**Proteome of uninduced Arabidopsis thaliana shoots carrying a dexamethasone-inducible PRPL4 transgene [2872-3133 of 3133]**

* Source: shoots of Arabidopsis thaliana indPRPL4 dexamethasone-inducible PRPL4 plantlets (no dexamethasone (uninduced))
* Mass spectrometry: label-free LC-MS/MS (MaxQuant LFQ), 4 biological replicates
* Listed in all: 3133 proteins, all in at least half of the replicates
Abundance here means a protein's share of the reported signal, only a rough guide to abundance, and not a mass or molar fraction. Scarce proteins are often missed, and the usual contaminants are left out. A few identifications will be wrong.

HIPL1 (HIPL1 protein): 7.1 ppm, detected in 3 of 4; UBP24 (Ubiquitin carboxyl-terminal hydrolase 24): 7.1 ppm, detected in 3 of 4; At1g27530 (Ubiquitin-fold modifier-conjugating enzyme 1): 7.1 ppm, detected in 2 of 4; VPS11 (Vacuolar protein-sorting-associated protein 11 homolog): 7.1 ppm; CYP86A2 (Cytochrome P450 86A2): 7 ppm, detected in 3 of 4; At2g34970 (Trimeric LpxA-like enzyme): 7 ppm, detected in 3 of 4; At4g23730 (Galactose mutarotase-like superfamily protein): 7 ppm; TPS8 (Probable alpha,alpha-trehalose-phosphate synthase [UDP-forming] 8): 7 ppm; GC6 (Golgin candidate 6): 6.9 ppm; SWEET11 (Bidirectional sugar transporter SWEET11): 6.9 ppm, detected in 2 of 4; P4H4 (Probable prolyl 4-hydroxylase 4): 6.9 ppm, detected in 3 of 4; SPT6 (Transcription elongation factor SPT6 homolog): 6.9 ppm, detected in 2 of 4; At5g59870 (Probable histone H2A.7): 6.9 ppm, detected in 3 of 4; CXE7 (Probable carboxylesterase 7): 6.8 ppm, detected in 2 of 4; OHP1 (Light-harvesting complex-like protein OHP1, chloroplastic): 6.8 ppm, detected in 3 of 4; At3g53970 (Probable proteasome inhibitor): 6.8 ppm, detected in 2 of 4; TIM23-2 (Mitochondrial import inner membrane translocase subunit TIM23-2): 6.8 ppm, detected in 2 of 4; GID8 (Protein GID8 homolog): 6.7 ppm, detected in 2 of 4.
APX6 (Putative L-ascorbate peroxidase 6): 6.7 ppm, detected in 3 of 4; FKGP (Bifunctional fucokinase/GDP-fucose pyrophosphorylase): 6.7 ppm; SYP122 (Syntaxin-122): 6.7 ppm, detected in 3 of 4; KDSA2 (2-dehydro-3-deoxyphosphooctonate aldolase 2): 6.7 ppm; LA1 (La protein 1): 6.7 ppm, detected in 2 of 4; At4g38370 (Phosphoglycerate mutase family protein): 6.6 ppm, detected in 3 of 4; At5g42220 (Ubiquitin-like superfamily protein): 6.6 ppm, detected in 3 of 4; MTX1 (Mitochondrial outer membrane import complex protein METAXIN): 6.5 ppm, detected in 2 of 4; AT3G53470 (unknown protein): 6.5 ppm, detected in 2 of 4; CTPA2 (Carboxyl-terminal-processing peptidase 2, chloroplastic): 6.5 ppm, detected in 2 of 4; At2g25280 (Protein MEMO1): 6.5 ppm, detected in 2 of 4; AT5G40490.1 (RNA-binding (RRM/RBD/RNP motifs) family protein): 6.5 ppm, detected in 3 of 4; At4g02480 (AAA-type ATPase family protein): 6.5 ppm; DABB1 (Stress-response A/B barrel domain-containing protein DABB1): 6.5 ppm; ycf2-A (Protein Ycf2): 6.4 ppm; AT2G35660.1 (FAD/NAD(P)-binding oxidoreductase family protein): 6.4 ppm, detected in 3 of 4; WEB1 (Protein WEAK CHLOROPLAST MOVEMENT UNDER BLUE LIGHT 1): 6.4 ppm; At2g30170 (Probable protein phosphatase 2C 26): 6.4 ppm, detected in 3 of 4.
HIT4 (Protein HEAT INTOLERANT 4): 6.4 ppm, detected in 3 of 4; DRP3B (Dynamin-related protein 3B): 6.3 ppm, detected in 2 of 4; RBP47B' (Polyadenylate-binding protein RBP47B'): 6.3 ppm, detected in 2 of 4; SNX2A (Sorting nexin 2A): 6.3 ppm, detected in 2 of 4; AT4G17140.1 (pleckstrin homology (PH) domain-containing protein): 6.3 ppm, detected in 3 of 4; PSD3 (Phosphatidylserine decarboxylase proenzyme 3): 6.3 ppm, detected in 3 of 4; At1g35220 (unknown protein): 6.3 ppm, detected in 2 of 4; SRK2D/SRK2I (Serine/threonine-protein kinase SRK2D): 6.2 ppm, detected in 2 of 4; NRPB2 (DNA-directed RNA polymerase II subunit 2): 6.2 ppm, detected in 3 of 4; At2g32450 (Uncharacterized TPR repeat-containing protein At2g32450): 6.2 ppm; FLA18 (Fasciclin-like arabinogalactan protein 18): 6.2 ppm, detected in 2 of 4; RBL19 (Rhomboid-like protein 19): 6.2 ppm, detected in 3 of 4; UGT76C5 (UDP-glycosyltransferase 76C5): 6.2 ppm; APUM24 (Pumilio homolog 24): 6.1 ppm; UXS5 (UDP-glucuronic acid decarboxylase 5): 6.1 ppm, detected in 3 of 4; PU1 (Pullulanase 1, chloroplastic): 6.1 ppm, detected in 2 of 4; NUDT1 (Nudix hydrolase 1): 6.1 ppm, detected in 3 of 4; AGD7 (ADP-ribosylation factor GTPase-activating protein AGD7): 6.1 ppm, detected in 2 of 4.
NRPB5A (DNA-directed RNA polymerases II and IV subunit 5A): 6.1 ppm, detected in 2 of 4; At2g01410 (NHL domain-containing protein): 6.1 ppm, detected in 2 of 4; AT2G32090.1 (Lactoylglutathione lyase / glyoxalase I family protein): 6 ppm, detected in 2 of 4; At1g75220 (Sugar transporter ERD6-like 6): 5.9 ppm, detected in 2 of 4; HIR1 (Hypersensitive-induced response protein 1): 5.8 ppm, detected in 2 of 4; CB5-A (Cytochrome b5 isoform A): 5.8 ppm, detected in 2 of 4; AT3G15410 (Leucine-rich repeat (LRR) family protein): 5.8 ppm; SPT16 (FACT complex subunit SPT16): 5.7 ppm; AT5G65760.1 (Serine carboxypeptidase S28 family protein): 5.7 ppm, detected in 2 of 4; At5g11680 (FUNCTIONS IN: molecular_function unknown): 5.7 ppm, detected in 2 of 4; PDAT1 (Phospholipid:diacylglycerol acyltransferase 1): 5.7 ppm, detected in 2 of 4; GPX8 (Probable glutathione peroxidase 8): 5.7 ppm, detected in 2 of 4; MORF1 (Multiple organellar RNA editing factor 1, mitochondrial): 5.6 ppm, detected in 3 of 4; RBSK (Ribokinase): 5.6 ppm, detected in 2 of 4; DEGP9 (Protease Do-like 9): 5.6 ppm; PMK (Phosphomevalonate kinase, peroxisomal): 5.6 ppm, detected in 2 of 4; At2g38770 (P-loop containing nucleoside triphosphate hydrolases superfamily protein): 5.6 ppm, detected in 2 of 4; ECI3 (Enoyl-CoA delta isomerase 3): 5.6 ppm, detected in 2 of 4.
RSZ22A (Serine/arginine-rich splicing factor RSZ22A): 5.6 ppm, detected in 2 of 4; IBR3 (Probable acyl-CoA dehydrogenase IBR3): 5.6 ppm; MOCS3 (Adenylyltransferase and sulfurtransferase MOCS3): 5.5 ppm, detected in 3 of 4; RPL34C (Large ribosomal subunit protein eL34x): 5.5 ppm, detected in 2 of 4; NOA1 (NO-associated protein 1, chloroplastic/mitochondrial): 5.5 ppm; At3g57940/At1g10490 (RNA cytidine acetyltransferase 2): 5.4 ppm; SEC23A (Protein transport protein SEC23 A): 5.4 ppm; MIND1 (Septum site-determining protein minD homolog, chloroplastic): 5.4 ppm, detected in 2 of 4; LARP1C (La-related protein 1C): 5.4 ppm; CCB4 (Protein COFACTOR ASSEMBLY OF COMPLEX C SUBUNIT B CCB4, chloroplastic): 5.4 ppm; At1g26550 (FKBP-like peptidyl-prolyl cis-trans isomerase family protein): 5.4 ppm, detected in 2 of 4; RAD23C (Ubiquitin receptor RAD23c): 5.4 ppm; CRRSP55 (Cysteine-rich repeat secretory protein 55): 5.3 ppm, detected in 3 of 4; BGAL2 (Beta-galactosidase 2): 5.3 ppm, detected in 3 of 4; At1g51730 (Ubiquitin-conjugating enzyme family protein): 5.3 ppm, detected in 2 of 4; NPF2.10 (Protein NRT1/ PTR FAMILY 2.10): 5.3 ppm, detected in 2 of 4; At5g51830 (Probable fructokinase-7): 5.3 ppm, detected in 3 of 4; XK1 (D-ribulose kinase): 5.2 ppm.
CSN1 (COP9 signalosome complex subunit 1): 5.2 ppm, detected in 2 of 4; APS4 (ATP sulfurylase 4, chloroplastic): 5.2 ppm; CID4 (Polyadenylate-binding protein-interacting protein 4): 5.2 ppm, detected in 2 of 4; XI-2 (Myosin-6): 5.2 ppm; At5g48020 (2-oxoglutarate (2OG) and Fe(II)-dependent oxygenase superfamily protein): 5.2 ppm, detected in 3 of 4; COG7 (Conserved oligomeric Golgi complex subunit 7): 5.2 ppm; At3g02420 (unknown protein): 5.1 ppm; AAO (L-ascorbate oxidase): 5.1 ppm, detected in 2 of 4; AT1G70570 (anthranilate phosphoribosyltransferase, putative): 5.1 ppm, detected in 3 of 4; APR1 (5'-adenylylsulfate reductase 1, chloroplastic): 5 ppm, detected in 3 of 4; VAD1 (Protein VASCULAR ASSOCIATED DEATH 1, chloroplastic): 5 ppm; LACS7 (Long chain acyl-CoA synthetase 7, peroxisomal): 5 ppm, detected in 2 of 4; At3g51510 (unknown protein): 5 ppm, detected in 2 of 4; RBP47C'/RBP47C (Polyadenylate-binding protein RBP47C'): 5 ppm, detected in 2 of 4; FLS1 (Flavonol synthase/flavanone 3-hydroxylase): 5 ppm; MTERF8 (Transcription termination factor MTERF8, chloroplastic): 4.9 ppm, detected in 3 of 4; DEGP7 (Protease Do-like 7): 4.9 ppm; At2g33840 (Tyrosine--tRNA ligase 1, cytoplasmic): 4.9 ppm, detected in 2 of 4.
At1g71950 (Proteinase inhibitor, propeptide): 4.9 ppm, detected in 2 of 4; NUDT20 (Nudix hydrolase 20, chloroplastic): 4.9 ppm; FD2 (Ferredoxin-2, chloroplastic): 4.9 ppm, detected in 3 of 4; At1g05150 (Uncharacterized TPR repeat-containing protein At1g05150): 4.9 ppm, detected in 3 of 4; NIFU2 (NifU-like protein 2, chloroplastic): 4.9 ppm, detected in 3 of 4; APF2 (Aspartyl protease family protein 2): 4.8 ppm, detected in 2 of 4; HDA5 (Histone deacetylase 5): 4.8 ppm, detected in 3 of 4; AT5G59730 (exocyst subunit exo70 family protein H7): 4.8 ppm; ANN3 (Annexin D3): 4.8 ppm, detected in 3 of 4; NUDT14 (Nudix hydrolase 14, chloroplastic): 4.8 ppm, detected in 2 of 4; CPK9 (Calcium-dependent protein kinase 9): 4.8 ppm, detected in 2 of 4; TIP3-2/TIP3-1 (Probable aquaporin TIP3-2): 4.7 ppm, detected in 3 of 4; At1g64850 (Calcium-binding EF hand family protein): 4.7 ppm, detected in 2 of 4; PAP10 (Probable plastid-lipid-associated protein 10, chloroplastic): 4.7 ppm; RH39 (DEAD-box ATP-dependent RNA helicase 39): 4.7 ppm, detected in 2 of 4; AT1G69510 (cAMP-regulated phosphoprotein 19-related protein): 4.7 ppm, detected in 2 of 4; At1g33811 (GDSL esterase/lipase At1g33811): 4.7 ppm, detected in 3 of 4; At3g17900 (unknown protein): 4.7 ppm, detected in 3 of 4.
G6PD2/G6PD3 (Glucose-6-phosphate 1-dehydrogenase 2, chloroplastic): 4.7 ppm, detected in 3 of 4; At1g07080 (Thioredoxin superfamily protein): 4.7 ppm, detected in 2 of 4; TPK1/TPK2 (Thiamine pyrophosphokinase 1): 4.7 ppm; CSY3 (Citrate synthase 3, peroxisomal): 4.7 ppm, detected in 2 of 4; SAC9 (Probable phosphoinositide phosphatase SAC9): 4.6 ppm; At4g14342/At3g23325 (Uncharacterized protein At4g14342): 4.6 ppm, detected in 2 of 4; AT5G55530 (Calcium-dependent lipid-binding (CaLB domain) family protein): 4.6 ppm; ZFN1 (Zinc finger CCCH domain-containing protein 33): 4.6 ppm, detected in 2 of 4; VSR1 (Vacuolar-sorting receptor 1): 4.5 ppm, detected in 2 of 4; At3g58180 (Deoxyhypusine hydroxylase): 4.5 ppm, detected in 2 of 4; PBL27 (Serine/threonine-protein kinase PBL27): 4.5 ppm, detected in 2 of 4; FPGS2 (Folylpolyglutamate synthase): 4.5 ppm; RABA1D (Ras-related protein RABA1d): 4.5 ppm, detected in 2 of 4; TRS120 (Trafficking protein particle complex II-specific subunit 120 homolog): 4.5 ppm, detected in 2 of 4; MORF6/MORF5 (Multiple organellar RNA editing factor 6, mitochondrial): 4.4 ppm, detected in 2 of 4; SBT1.3 (Subtilisin-like protease SBT1.3): 4.4 ppm; MDC12.19 (Protein GET4): 4.4 ppm; CALS9 (Callose synthase 9): 4.3 ppm, detected in 2 of 4.
GSTU7 (Glutathione S-transferase U7): 4.3 ppm, detected in 2 of 4; SEC3A/SEC3B (Exocyst complex component SEC3A): 4.3 ppm, detected in 2 of 4; CYP71 (Peptidyl-prolyl cis-trans isomerase CYP71): 4.3 ppm, detected in 3 of 4; P58IPK (DnaJ protein P58IPK homolog): 4.3 ppm, detected in 2 of 4; BAK1/SERK1/SERK5/… (BRASSINOSTEROID INSENSITIVE 1-associated receptor kinase 1): 4.3 ppm, detected in 3 of 4; At4g05150 (Octicosapeptide/Phox/Bem1p family protein): 4.2 ppm, detected in 2 of 4; At1g49975 (INVOLVED IN: photosynthesis): 4.2 ppm; DDB1B (DNA damage-binding protein 1b): 4.2 ppm; YLS8 (Thioredoxin-like protein YLS8): 4.2 ppm; AT5G57170 (Tautomerase/MIF superfamily protein): 4.1 ppm, detected in 2 of 4; WLIM2B (LIM domain-containing protein WLIM2b): 4.1 ppm, detected in 2 of 4; At3g58660 (Ribosomal protein L1p/L10e family): 4.1 ppm, detected in 2 of 4; VPS29 (Vacuolar protein sorting-associated protein 29): 4.1 ppm, detected in 2 of 4; At2g44870 (unknown protein): 4.1 ppm, detected in 2 of 4; MOCS2 (Molybdopterin synthase catalytic subunit): 4.1 ppm; At2g34300 (Probable methyltransferase PMT25): 4 ppm, detected in 3 of 4; SKIP (SNW/SKI-interacting protein): 4 ppm, detected in 2 of 4; At4g27130/At1g54290 (Protein translation factor SUI1 homolog 1): 4 ppm, detected in 2 of 4.
AT2G34310 (unknown protein): 4 ppm, detected in 3 of 4; RH14/RH46 (DEAD-box ATP-dependent RNA helicase 14): 3.9 ppm, detected in 2 of 4; SWA1 (Protein SLOW WALKER 1): 3.9 ppm, detected in 2 of 4; CUL3A/CUL3B (Cullin-3A): 3.9 ppm, detected in 2 of 4; At4g34730 (Probable ribosome-binding factor A, chloroplastic): 3.9 ppm, detected in 2 of 4; NPF8.3 (Protein NRT1/ PTR FAMILY 8.3): 3.9 ppm, detected in 2 of 4; LON1 (Lon protease homolog 1, mitochondrial): 3.8 ppm; At1g64500 (Glutaredoxin family protein): 3.8 ppm, detected in 3 of 4; At3g46220 (E3 UFM1-protein ligase 1 homolog): 3.8 ppm, detected in 2 of 4; ENODL8 (Early nodulin-like protein 8): 3.8 ppm, detected in 2 of 4; At1g36730 (Probable eukaryotic translation initiation factor 5-1): 3.8 ppm, detected in 2 of 4; PRMT10 (Protein arginine N-methyltransferase PRMT10): 3.8 ppm, detected in 2 of 4; At1g09150 (pseudouridine synthase and archaeosine transglycosylase (PUA) domain-containing protein): 3.7 ppm, detected in 2 of 4; At5g49945 (Uncharacterized protein At5g49945): 3.6 ppm, detected in 3 of 4; TIM44-2 (Mitochondrial import inner membrane translocase subunit TIM44-2): 3.6 ppm; AT5G17910.2 (unknown protein): 3.6 ppm, detected in 3 of 4; AT5G08580.1 (Calcium-binding EF hand family protein): 3.6 ppm, detected in 2 of 4; At3g51980 (ARM repeat superfamily protein): 3.6 ppm, detected in 2 of 4.
At4g05090 (Putative 3'(2'),5'-bisphosphate nucleotidase, mitochondrial): 3.5 ppm, detected in 2 of 4; At1g66130 (NAD(P)-binding Rossmann-fold superfamily protein): 3.5 ppm, detected in 2 of 4; AT5G11330 (FAD/NAD(P)-binding oxidoreductase family protein): 3.5 ppm, detected in 2 of 4; At5g01210 (HXXXD-type acyl-transferase family protein): 3.5 ppm, detected in 3 of 4; TFIIS (Transcription elongation factor TFIIS): 3.5 ppm, detected in 3 of 4; GPAT9 (Glycerol-3-phosphate acyltransferase 9): 3.5 ppm, detected in 2 of 4; PREP2 (Presequence protease 2, chloroplastic/mitochondrial): 3.5 ppm, detected in 3 of 4; AT1G21630 (Calcium-binding EF hand family protein): 3.4 ppm, detected in 3 of 4; At5g15640 (Mitochondrial substrate carrier family protein): 3.4 ppm, detected in 2 of 4; PPC4-2 (Probable protein phosphatase 2C 21): 3.4 ppm, detected in 2 of 4; AT3G18430 (Calcium-binding EF-hand family protein): 3.3 ppm, detected in 2 of 4; NCA1 (Protein NCA1): 3.3 ppm, detected in 2 of 4; AT5G57960.1 (GTP-binding protein, HflX): 3.2 ppm, detected in 3 of 4; PLDGAMMA1 (Phospholipase D gamma 1): 3.2 ppm, detected in 2 of 4; UPF1 (Regulator of nonsense transcripts 1 homolog): 3.2 ppm; ABCB21/ABCB4 (ABC transporter B family member 21): 3.1 ppm, detected in 2 of 4; PDR2 (Probable manganese-transporting ATPase PDR2): 3.1 ppm, detected in 2 of 4; At1g63010 (SPX domain-containing membrane protein At1g63010): 3.1 ppm, detected in 2 of 4.
AMT2 (Ammonium transporter 2): 3.1 ppm, detected in 3 of 4; NOP2A (25S rRNA (cytosine-C(5))-methyltransferase NOP2A): 3.1 ppm, detected in 2 of 4; At1g44920 (unknown protein): 3 ppm, detected in 2 of 4; TNO1 (Trans-Golgi network-localized SYP41-interacting protein 1): 3 ppm; CYP71B28 (Cytochrome P450 71B28): 3 ppm, detected in 3 of 4; GRH1 (GRR1-like protein 1): 3 ppm, detected in 2 of 4; TRZ2 (tRNase Z TRZ2, chloroplastic): 3 ppm, detected in 2 of 4; At1g04780 (Ankyrin repeat family protein): 2.9 ppm; TYRAAT2/TYRAAT1 (Arogenate dehydrogenase 2, chloroplastic): 2.9 ppm, detected in 3 of 4; At2g13440 (glucose-inhibited division family A protein): 2.9 ppm, detected in 3 of 4; At5g12410 (THUMP domain-containing protein): 2.9 ppm, detected in 2 of 4; At4g12310 (cytochrome P450, family 706, subfamily A, polypeptide 5): 2.9 ppm, detected in 2 of 4; At2g19870 (tRNA/rRNA methyltransferase (SpoU) family protein): 2.9 ppm, detected in 2 of 4; AP3M (AP-3 complex subunit mu): 2.8 ppm, detected in 2 of 4; G6PD6 (Glucose-6-phosphate 1-dehydrogenase 6, cytoplasmic): 2.7 ppm, detected in 2 of 4; At3g09050 (unknown protein): 2.6 ppm, detected in 3 of 4; AT4G12790 (P-loop containing nucleoside triphosphate hydrolases superfamily protein): 2.6 ppm, detected in 2 of 4; QUA2 (Probable pectin methyltransferase QUA2): 2.6 ppm, detected in 2 of 4.
NUP133 (Nuclear pore complex protein NUP133): 2.6 ppm, detected in 2 of 4; At2g01190 (Octicosapeptide/Phox/Bem1p family protein): 2.5 ppm, detected in 2 of 4; AT1G75560 (zinc knuckle (CCHC-type) family protein): 2.5 ppm, detected in 3 of 4; ADS3 (Palmitoyl-monogalactosyldiacylglycerol delta-7 desaturase, chloroplastic): 2.4 ppm, detected in 2 of 4; AT2G37970.1 (SOUL heme-binding family protein): 2.4 ppm, detected in 2 of 4; PCMP-H66 (Pentatricopeptide repeat-containing protein At2g15690, mitochondrial): 2.4 ppm, detected in 2 of 4; At1g69460 (Transmembrane emp24 domain-containing protein p24delta10): 2.4 ppm, detected in 2 of 4; UGT71C4 (Flavonol 3-O-glucosyltransferase UGT71C4): 2.4 ppm, detected in 2 of 4; At2g24580 (Probable sarcosine oxidase): 2.3 ppm, detected in 2 of 4; At1g64330 (myosin heavy chain-related): 2.3 ppm, detected in 2 of 4; PXG3 (Probable peroxygenase 3): 2.3 ppm, detected in 2 of 4; CYP72A13/CYP72A14 (Cytochrome P450 72A13): 2.2 ppm, detected in 2 of 4; FAD-OXR (Berberine bridge enzyme-like 22): 2.2 ppm, detected in 2 of 4; PERK1 (Proline-rich receptor-like protein kinase PERK1): 2.1 ppm; At4g12770/AUXI1 (Auxilin-related protein 2): 2.1 ppm, detected in 2 of 4; At4g26620 (Sucrase/ferredoxin-like family protein): 2.1 ppm, detected in 2 of 4; COG2 (Conserved oligomeric Golgi complex subunit 2): 2.1 ppm; PES (Pescadillo homolog): 2.1 ppm.
At5g20970 (HSP20-like chaperones superfamily protein): 2 ppm, detected in 2 of 4; AT3G52660.2 (RNA-binding (RRM/RBD/RNP motifs) family protein): 2 ppm, detected in 2 of 4; PUX8/PUX13 (Plant UBX domain-containing protein 8): 2 ppm, detected in 2 of 4; PAO5 (Probable polyamine oxidase 5): 2 ppm, detected in 2 of 4; ARC5 (Dynamin-like protein ARC5): 1.8 ppm, detected in 2 of 4; At3g22520 (unknown protein): 1.7 ppm, detected in 2 of 4; Mge1 (GrpE protein homolog 1, mitochondrial): 1.7 ppm, detected in 2 of 4; SWO1 (Protein SWOLLEN 1): 1.7 ppm; TOUSLED (Serine/threonine-protein kinase TOUSLED): 1.7 ppm, detected in 2 of 4; UGT80A2 (Sterol 3-beta-glucosyltransferase UGT80A2): 1.7 ppm, detected in 2 of 4; VPS51 (Vacuolar protein sorting-associated protein 51 homolog): 1.6 ppm, detected in 2 of 4; RH35 (DEAD-box ATP-dependent RNA helicase 35): 1.6 ppm, detected in 2 of 4; GB1 (Guanine nucleotide-binding protein subunit beta): 1.6 ppm, detected in 2 of 4; HMGB3/HMGB2 (High mobility group B protein 3): 1.5 ppm, detected in 3 of 4; ADT1 (Arogenate dehydratase/prephenate dehydratase 1, chloroplastic): 1.5 ppm, detected in 2 of 4; EIF4B2 (Eukaryotic translation initiation factor 4B2): 1.5 ppm, detected in 2 of 4; AT3G15180 (ARM repeat superfamily protein): 1.5 ppm, detected in 2 of 4; At3g21360 (Clavaminate synthase-like protein At3g21360): 1.4 ppm, detected in 2 of 4.
FKBP53 (Peptidyl-prolyl cis-trans isomerase FKBP53): 1.4 ppm, detected in 2 of 4; At4g00585 (unknown protein): 1.3 ppm, detected in 2 of 4; SH3P1 (SH3 domain-containing protein 1): 1.3 ppm, detected in 3 of 4; ADT6/ADT4/ADT5 (Arogenate dehydratase/prephenate dehydratase 6, chloroplastic): 1.3 ppm, detected in 2 of 4; SYD (Chromatin structure-remodeling complex protein SYD): 1.2 ppm, detected in 2 of 4; At5g64030 (Probable methyltransferase PMT26): 0.99 ppm, detected in 2 of 4; EREL1 (PX domain-containing protein EREL1): 0.98 ppm; RD22 (BURP domain protein RD22): 0.39 ppm; AT4G19150 (Ankyrin repeat family protein): 0.37 ppm, detected in 2 of 4; At2g46900 (AT2G46900 protein): 0.31 ppm, detected in 2 of 4.